Pseudomonas phage phiKZ PHIKZ283.1 (L7T0M9)

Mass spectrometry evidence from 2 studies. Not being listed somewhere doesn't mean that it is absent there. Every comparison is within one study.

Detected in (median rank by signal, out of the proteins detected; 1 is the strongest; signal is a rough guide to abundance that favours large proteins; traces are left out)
* cultured cells (Pseudomonas aeruginosa with Pseudomonas phage phiKZ); rank 380 of 3000 (2 studies, 96 to 670)

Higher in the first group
* phiKZ infection (5 min) vs uninfected, without Juk [Pseudomonas aeruginosa cells grown in culture]: 17x (n=3)

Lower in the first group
* Juk-expressing vs Juk-lacking cells, both infected with phiKZ for 5 min [Pseudomonas aeruginosa cells grown in culture]: 7x (n=3)